## Uncharacterized protein (XELAEV_18044446mg) in Xenopus laevis [A0A1L8EVI2]

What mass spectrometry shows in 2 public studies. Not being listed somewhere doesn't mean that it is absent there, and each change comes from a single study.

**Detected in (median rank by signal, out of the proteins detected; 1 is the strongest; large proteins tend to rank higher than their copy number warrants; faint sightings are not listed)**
- oocytes; rank 160 of 5100 (1 study)
- D11 blastomere; rank 100 of 430 (1 study)

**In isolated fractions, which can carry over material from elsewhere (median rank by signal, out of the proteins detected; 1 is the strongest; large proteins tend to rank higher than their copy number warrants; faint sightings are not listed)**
- D11 blastomere, aspirated subcellular portion; rank 49 of 1200 (1 study)